**PF3D7_0907900 – Peptide deformylase in Plasmodium falciparum**

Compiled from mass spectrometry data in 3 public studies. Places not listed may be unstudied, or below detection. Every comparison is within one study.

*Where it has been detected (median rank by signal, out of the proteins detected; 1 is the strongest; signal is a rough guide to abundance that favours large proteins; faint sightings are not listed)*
• asexual blood stage (Plasmodium falciparum with Homo sapiens) — rank 1400 of 5900 (1 study)
• gametocytes — rank 2300 of 4300 (1 study)
• cultured cells — rank 2200 of 3600 (1 study)